**IGF2BP2, Insulin-like growth factor 2 mRNA-binding protein 2, Homo sapiens (entries 1 to 280 of 841)**

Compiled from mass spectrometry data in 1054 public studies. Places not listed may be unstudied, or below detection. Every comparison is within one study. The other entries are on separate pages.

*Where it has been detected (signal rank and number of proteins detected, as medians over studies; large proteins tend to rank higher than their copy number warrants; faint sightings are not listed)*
- DKFZ-BT40 cells; #200 of 5600 (1 study)
- EGI-1 cells; #340 of 5800 (1 study)
- iPSC-derived cardiac cells; #430 of 6800 (1 study)
- neural stem cell spheroids; #270 of 2600 (1 study)
- urothelial cells (Homo sapiens with BK polyomavirus); #450 of 7500 (1 study)
- mesangial cells; #430 of 6800 (1 study)
- urothelial cells; #450 of 7500 (1 study)
- SU.86.86 cells; #460 of 7900 (1 study)
- iPSC-derived neuronal cells; #460 of 7600 (1 study)
- ventricular zone; #270 of 2600 (1 study)
- A375R cells; #410 of 5600 (1 study)
- HBLAK cells; #280 of 2400 (1 study)
- DKFZ-BT66 cells; #430 of 5700 (1 study)
- SK-MEL-2 cells; #470 of 6600 (1 study)
- fibroblasts (Homo sapiens with Human betaherpesvirus 5); #480 of 6900 (1 study)
- lentoid bodies; #540 of 8700 (1 study)
- induced neurons; #450 of 5900 (5 studies, 320 to 1000)
- HepAD38 cells; #390 of 4400 (1 study)
- telencephalic organoids; #460 of 5900 (1 study)
- stem cell-derived cerebral organoids; #450 of 5600 (1 study)
- pancreatic duct-like organoids; #440 of 5200 (2 studies, 390 to 500)
- iPSC-derived podocytes; #360 of 3400 (1 study)
- iPSC-derived dopaminergic neurons; #580 of 8800 (1 study)
- HK-2 cells (Homo sapiens with Severe acute respiratory syndrome coronavirus 2); #420 of 4300 (1 study)
- giant cell tumor of bone cells; #530 of 7000 (1 study)
- kidney organoids; #390 of 3800 (2 studies, 260 to 530)
- hCMEC/D3 cells; #480 of 5500 (2 studies, 450 to 510)
- low-grade serous ovarian carcinoma cell lines; #490 of 5500 (1 study)
- Huh7 cells (Homo sapiens with SARS coronavirus); #550 of 6500 (1 study)
- proximal tubular epithelial cells; #550 of 6400 (1 study)
- 1411H cells; #320 of 2100 (1 study)
- brainstem organoids; #380 of 3000 (1 study)
- high-grade glioma; #470 of 4600 (1 study)
- SW1710 cells; #360 of 2500 (1 study)
- iPSC-derived neurons; #590 of 6800 (6 studies, 390 to 1500)
- VM-Cub-1 cells; #350 of 2400 (1 study)
- iPSC-derived endothelial cells; #590 of 6700 (1 study)
- LPS141 cells; #590 of 6600 (1 study)
- SKOV3-IP1 cells; #580 of 6300 (1 study)
- VL-17A cells; #580 of 6100 (1 study)
- iPSC-derived midbrain progenitor cells; #610 of 6700 (1 study)
- Huh7 cells (Homo sapiens with MERS coronavirus); #630 of 6900 (1 study)
- HT-1080 cells; #540 of 5000 (5 studies, 440 to 960)
- iPSC-derived neural cells; #690 of 8300 (1 study)
- BT40 cells; #520 of 4600 (1 study)
- neural progenitor cells; #480 of 4000 (6 studies, 270 to 1000)
- CHME3 cells; #480 of 3800 (1 study)
- trophectoderm stem cells; #430 of 3000 (1 study)
- fibroblasts (Homo sapiens with Murine respirovirus); #670 of 7300 (1 study)
- cortical plate; #400 of 2600 (1 study)
- HFFF-TERT fibroblasts (Homo sapiens with Vaccinia virus); #660 of 6900 (2 studies, 420 to 900)
- TT cells; #710 of 8100 (1 study)
- bone marrow-derived mesenchymal stromal cells; #200 of 650 (1 study)
- MD55A3 cells; #700 of 7700 (1 study)
- TIG-3 cells; #660 of 6700 (1 study)
- Hep3B2.1-7 cells; #660 of 6600 (1 study)
- HFFF-TERT fibroblasts; #670 of 6900 (2 studies, 410 to 940)
- trophectoderm-like cells; #760 of 8600 (1 study)
- CHP-212 cells; #360 of 1900 (1 study)
- cortical organoids; #580 of 4900 (4 studies, 400 to 1000)
- OKF6/TERT1 cells; #540 of 4100 (1 study)
- iPSC-derived myoblasts; #630 of 5700 (1 study)
- neurons; #640 of 5800 (1 study)
- neural stem cells; #770 of 8400 (2 studies, 430 to 1100)
- KYSE-270 cells; #770 of 8300 (1 study)
- HCA2 fibroblasts; #380 of 2000 (1 study)
- CHLA-266 cells; #450 of 2700 (1 study)
- PC-3 cells; #650 of 5800 (10 studies, middle half 600 to 1000)
- N/TERT-1 keratinocytes; #710 of 6900 (1 study)
- SW1990 cells; #720 of 7000 (1 study)
- embryoid bodies; #740 of 7200 (1 study)
- ME-1 cells; #670 of 5800 (1 study)
- HFFF-TERT fibroblasts (Homo sapiens with Human betaherpesvirus 5); #740 of 7000 (2 studies, 680 to 790)
- TEX cells; #720 of 6800 (1 study)
- HK-2 cells; #600 of 4600 (2 studies, 450 to 750)
- embryonic stem cells; #740 of 7100 (6 studies, 380 to 1100)
- A2780 cells; #700 of 6100 (4 studies, 490 to 1000)
- iPSC-derived cortical neurons; #660 of 5500 (2 studies, 610 to 700)
- UM-UC-3 cells; #570 of 4100 (2 studies, 340 to 800)
- midbrain organoids; #600 of 4400 (2 studies, 550 to 640)
- 1321N1 cells; #940 of 11000 (1 study)
- double-positive cells; #690 of 5800 (1 study)
- iPSC-derived cardiomyocyte differentiation culture; #600 of 4400 (1 study)
- Hs 578T cells; #690 of 5600 (2 studies, 520 to 850)
- IMR-90 cells; #790 of 7500 (1 study)
- THP-1 macrophages (Homo sapiens with Vaccinia virus); #780 of 7200 (1 study)
- iPSC-derived neural stem cells (Homo sapiens with Zika virus); #360 of 1500 (1 study)
- induced pluripotent stem cells; #780 of 7000 (20 studies, middle half 670 to 1200)
- fibroblasts (Homo sapiens with human cytomegalovirus); #760 of 6600 (1 study)
- cerebral organoids; #690 of 5400 (9 studies, middle half 340 to 910)
- H441 cells; #820 of 7600 (3 studies, 580 to 940)
- Kasumi-1 cells; #630 of 4500 (3 studies, 450 to 860)
- NT2-D1 cells; #660 of 4800 (1 study)
- SNU-423 cells; #780 of 6600 (1 study)
- SK-MEL-28 cells; #800 of 7000 (2 studies, 670 to 930)
- T24 cells; #730 of 5700 (3 studies, 640 to 860)
- iPSC-derived retinal pigment epithelium; #840 of 7600 (1 study)
- kidney tubular epithelial cells; #930 of 9200 (1 study)
- iPSC-derived skeletal muscle cells; #330 of 1200 (1 study)
- HFFF2 cells; #800 of 6700 (1 study)
- KM12SM cells; #810 of 6700 (1 study)
- peripheral blood leukocytes; #630 of 4100 (1 study)
- SW480 cells; #820 of 6700 (8 studies, middle half 630 to 1000)
- LGG275 astrocytoma cells; #730 of 5300 (1 study)
- pericytes; #810 of 6500 (1 study)
- Patu-T cells; #530 of 2800 (1 study)
- iPSC-derived astrocytes (Homo sapiens with JC polyomavirus); #880 of 7600 (1 study)
- bronchial epithelial cells (Homo sapiens with Severe acute respiratory syndrome coronavirus 2); #740 of 5400 (1 study)
- pancreatic β-like cell spheroids; #490 of 2400 (1 study)
- cholangiocytes; #880 of 7500 (1 study)
- iPSC-derived cardioids; #690 of 4600 (1 study)
- ERα-CALUX cells; #700 of 4700 (1 study)
- osteosarcoma cells; #860 of 7100 (1 study)
- bronchial epithelial cells (Homo sapiens with Severe acute respiratory syndrome-related coronavirus); #760 of 5400 (1 study)
- SKM-1 cells; #800 of 6000 (1 study)
- skeletal muscle organoids; #310 of 920 (1 study)
- OVCAR-3 cells; #890 of 7300 (3 studies, 550 to 1600)
- DAOY cells; #810 of 5900 (2 studies, 450 to 1200)
- OECM-1 cells; #870 of 6700 (1 study)
- osteoblasts; #900 of 7100 (1 study)
- KM12C cells; #880 of 6800 (1 study)
- brain organoids (Homo sapiens with Oropouche virus); #770 of 5200 (1 study)
- Calu-3 cells; #930 of 7400 (2 studies, 780 to 1100)
- THP-1 cells; #740 of 4600 (18 studies, middle half 610 to 1100)
- iPSC-derived astrocytes; #890 of 6800 (4 studies, 710 to 1100)
- induced hepatocytes; #830 of 5900 (1 study)
- Caco-2 cells (Homo sapiens with Severe acute respiratory syndrome coronavirus 2); #770 of 5100 (4 studies, 510 to 1000)
- endothelial cells; #560 of 2700 (2 studies, 330 to 780)
- CD34+ hematopoietic stem/progenitor cells; #910 of 7000 (1 study)
- HepG2 cells; #840 of 5800 (21 studies, middle half 620 to 1000)
- HFF-1 cells (Homo sapiens with Human betaherpesvirus 5); #780 of 5100 (1 study)
- SW1463 cells; #1000 of 8600 (1 study)
- Calu-3 cells (Homo sapiens with Severe acute respiratory syndrome coronavirus 2); #950 of 7400 (4 studies, 660 to 1100)
- dermal lymphatic endothelial cells; #750 of 4600 (1 study)
- HCT116 cells; #810 of 5300 (33 studies, middle half 670 to 1000)
- AC16 cells (Homo sapiens with Severe acute respiratory syndrome coronavirus 2); #740 of 4400 (1 study)
- intestinal organoid monolayers (Homo sapiens with microbial community); #890 of 6300 (1 study)
- myospheres; #550 of 2500 (1 study)
- KM12 cells; #830 of 5500 (2 studies, 810 to 850)
- brain microvascular endothelial cells; #780 of 4900 (5 studies, 700 to 880)
- dermal microvascular endothelial cells; #920 of 6700 (2 studies, 680 to 1100)
- iPSC-derived neural stem cells (Homo sapiens with Dengue virus); #430 of 1500 (1 study)
- Huh7 cells; #940 of 7000 (12 studies, middle half 830 to 1200)
- WM239A cells; #960 of 7200 (1 study)
- N/TERT keratinocytes; #780 of 4700 (1 study)
- HMC3 cells; #1000 of 8100 (2 studies, 960 to 1100)
- pericytes (Homo sapiens with Human immunodeficiency virus 1 with Severe acute respiratory syndrome coronavirus 2); #920 of 6500 (1 study)
- HFFF-TERT fibroblasts (Homo sapiens with human cytomegalovirus); #870 of 5800 (1 study)
- pericytes (Homo sapiens with Severe acute respiratory syndrome coronavirus 2); #930 of 6500 (1 study)
- renal proximal tubular epithelial cells; #1000 of 7500 (1 study)
- HUVEC; #900 of 6000 (7 studies, 560 to 1100)
- HPAF-II cells; #720 of 3800 (2 studies, 640 to 800)
- MV4-11 cells; #930 of 6300 (6 studies, 390 to 2600)
- choroid plexus organoids; #930 of 6300 (1 study)
- H9 embryonic stem cells; #790 of 4600 (1 study)
- limbal epithelial stem cells; #750 of 4100 (1 study)
- A431 cells; #920 of 6200 (4 studies, 530 to 1500)
- IGROV1 cells; #860 of 5200 (1 study)
- OCI-AML3 cells; #780 of 4300 (3 studies, 460 to 1000)
- KM12L4a cells; #900 of 5600 (1 study)
- iPS cells; #690 of 3400 (5 studies, 630 to 1200)
- RD cells (Homo sapiens with Enterovirus A71); #610 of 2600 (1 study)
- OVCAR-8 cells; #930 of 6000 (3 studies, 430 to 1700)
- Mono-Mac-6 cells; #930 of 6000 (1 study)
- 451Lu cells; #760 of 4000 (1 study)
- UPMM3 cells; #680 of 3200 (1 study)
- LS180 cells; #1300 of 11000 (1 study)
- renal proximal tubular epithelial cells (Homo sapiens with BK polyomavirus); #1000 of 7500 (1 study)
- ovarian clear cell carcinoma cells; #950 of 6100 (1 study)
- frontal lobe; #660 of 3000 (1 study)
- MDA-MB-231-LM2 cells; #910 of 5600 (1 study)
- THP-1 cells (Homo sapiens with Semliki Forest virus); #850 of 4900 (1 study)
- iPSC-derived neural stem cells; #470 of 1500 (1 study)
- Huh7 cells (Homo sapiens with Severe acute respiratory syndrome coronavirus 2); #940 of 5900 (2 studies, 710 to 1200)
- HEK293A cells; #810 of 4400 (1 study)
- leukemic stem/progenitor cells; #1100 of 7800 (1 study)
- KG-1a cells; #960 of 6000 (1 study)
- liver endothelial cells; #1100 of 8400 (1 study)
- MIA PaCa-2 cells; #890 of 5100 (13 studies, middle half 700 to 1200)
- C-28/I2 cells; #780 of 3800 (1 study)
- fibroblasts; #1000 of 6800 (5 studies, 360 to 2000)
- MM6 cells; #970 of 5900 (1 study)
- WM-266-4 cells; #630 of 2500 (1 study)
- H226 cells; #710 of 3100 (1 study)
- intestinal epithelial cell monolayers; #940 of 5500 (1 study)
- HFFF2 cells (Homo sapiens with Human betaherpesvirus 5); #1000 of 6800 (1 study)
- GAMG cells; #1100 of 7000 (2 studies, 820 to 1300)
- RMG-1 cells; #640 of 2500 (1 study)
- HEK293 Flp-In cells; #1200 of 8400 (1 study)
- pancreatic stellate cells; #830 of 4200 (1 study)
- SCC13 cells; #840 of 4400 (1 study)
- mesenchymal stem cells; #890 of 4800 (4 studies, 640 to 1100)
- brain endothelial cells; #1200 of 8500 (1 study)
- cancer cell lines; #1100 of 6900 (2 studies)
- bronchial epithelial cells; #780 of 3700 (3 studies, 640 to 1600)
- cancer-associated fibroblasts; #1100 of 6700 (2 studies, 710 to 1400)
- HLE-B3 cells; #880 of 4600 (1 study)
- PSN1 cells; #1200 of 8900 (1 study)
- SNU-387 cells; #1000 of 6300 (2 studies, 800 to 1300)
- foreskin fibroblasts; #710 of 3000 (3 studies, 660 to 1200)
- endothelial colony forming cells; #1200 of 8300 (1 study)
- WPMY-1 cells; #730 of 3100 (1 study)
- stem cell-derived islets; #900 of 4700 (1 study)
- synovial fibroblasts; #1000 of 6000 (1 study)
- kidney endothelial cells; #1200 of 8500 (1 study)
- BT-549 cells; #1000 of 5900 (4 studies, 790 to 1600)
- Panc-1 cells; #1000 of 5600 (8 studies, middle half 850 to 1100)
- lung microvascular endothelial cells; #900 of 4600 (1 study)
- iPSC-derived cardiomyocytes; #910 of 4600 (8 studies, middle half 660 to 1200)
- QBI-293 cells; #1100 of 7000 (1 study)
- U251 cells; #990 of 5400 (3 studies, 860 to 1000)
- MOLM-13 cells; #940 of 4800 (4 studies, 580 to 1500)
- Caco-2 cells; #950 of 4900 (6 studies, 360 to 2500)
- KG-1 cells; #1100 of 6000 (1 study)
- iPSC-derived macrophages; #990 of 5300 (3 studies, 930 to 1200)
- prostate cancer cells; #1200 of 8400 (2 studies, 930 to 1600)
- Panc 10.05 cells; #1000 of 5500 (1 study)
- lung endothelial cells; #1300 of 8500 (1 study)
- MAST109 cells; #1300 of 8700 (1 study)
- small airway; #710 of 2600 (1 study)
- peripheral blood leukemia cells; #1000 of 5600 (3 studies, 1000 to 1200)
- A431/CCKBR cells; #820 of 3500 (1 study)
- THP-1 macrophages; #1000 of 5200 (8 studies, middle half 770 to 1300)
- 293T cells (Homo sapiens with Severe acute respiratory syndrome coronavirus 2); #1200 of 7600 (1 study)
- umbilical vein endothelial cells; #890 of 4100 (6 studies, 410 to 1200)
- RCC4 cells; #1100 of 6300 (1 study)
- H460 cells; #1100 of 6500 (1 study)
- LS1034 cells; #1200 of 7900 (1 study)
- SW480 and SW620 cells; #850 of 3700 (1 study)
- RPMI-8226 cells; #980 of 4900 (3 studies, 790 to 990)
- 293T cells; #1200 of 7600 (1 study)
- 2102Ep cells; #790 of 3200 (1 study)
- astrocytes (Homo sapiens with Human immunodeficiency virus 1 with Severe acute respiratory syndrome coronavirus 2); #1000 of 5600 (1 study)
- RKO cells; #1000 of 5200 (9 studies, middle half 760 to 1100)
- BJ-5ta cells; #1100 of 6400 (1 study)
- U2OS cells; #1000 of 5200 (18 studies, middle half 660 to 1200)
- PNT1A cells; #1000 of 5300 (1 study)
- enteroids; #1100 of 6300 (1 study)
- differentiated neurons; #810 of 3200 (1 study)
- bone marrow leukemic blasts; #670 of 2200 (1 study)
- cardiac organoids; #1000 of 5200 (2 studies, 600 to 1500)
- hESC-derived organoids; #1200 of 7200 (1 study)
- AML blasts; #1100 of 5800 (2 studies, 680 to 1500)
- glioma stem cells; #1300 of 8500 (2 studies, 1000 to 1600)
- HUVEC-CS cells; #1100 of 5900 (1 study)
- astrocytes (Homo sapiens with Severe acute respiratory syndrome coronavirus 2); #1100 of 5600 (1 study)
- AC16 cells; #1200 of 6500 (2 studies, 840 to 1500)
- Flp-In 293 cells; #1300 of 7700 (1 study)
- blood outgrowth endothelial cells; #1300 of 8300 (1 study)
- cardiac endothelial cells; #1300 of 8400 (1 study)
- SK-MEL-147 cells; #1300 of 8000 (1 study)
- aortic endothelial cells; #1100 of 6100 (2 studies, 1000 to 1300)
- HT-29 cells; #1200 of 7100 (6 studies, 730 to 1500)
- skin fibroblasts; #940 of 4100 (9 studies, middle half 740 to 1100)
- HPDE cells; #740 of 2500 (1 study)
- LN-229 cells; #790 of 2900 (1 study)
- HaCaT cells; #1000 of 4900 (6 studies, 680 to 1800)
- MRC-5 cells; #880 of 3500 (1 study)
- astrocytes; #940 of 4000 (3 studies, 890 to 1100)
- HMEC-1 cells; #860 of 3300 (1 study)
- bone marrow mesenchymal stem cells; #940 of 4000 (3 studies, 680 to 1000)
- SK-N-SH cells (Homo sapiens with Severe acute respiratory syndrome coronavirus 2); #1000 of 4600 (1 study)
- colon cancer cells; #1200 of 6100 (1 study)
- placenta barrier model; #1300 of 7000 (1 study)
- SNU-C5 cells (Homo sapiens with Escherichia coli); #1500 of 9100 (1 study)
- JHOC-5 cells; #1300 of 6900 (2 studies, 1000 to 1500)
- KBM-7 cells; #1300 of 7500 (1 study)
- pluripotent stem cell-derived neurons; #980 of 4100 (1 study)
- KCNR cells; #1400 of 8700 (1 study)
- keratinocytes; #980 of 4100 (6 studies, 430 to 2000)
- HD-MB03 cells; #1000 of 4300 (2 studies, 940 to 1100)
- PC-3 and PC-3M cells; #790 of 2600 (1 study)
- A375 cells; #1200 of 5900 (14 studies, middle half 880 to 1400)
- A1847 cells; #1000 of 4400 (1 study)
- Tig120 fibroblasts; #910 of 3500 (1 study)
- SK-OV-3 cells; #980 of 3900 (5 studies, 520 to 1700)
- peripheral blood AML blasts; #1200 of 5500 (1 study)
- bone marrow mesenchymal stromal cells; #1100 of 4800 (2 studies, 810 to 1400)
- NCM460 cells; #580 of 1300 (1 study)
- LX-2 cells; #1300 of 7300 (2 studies, 1200 to 1500)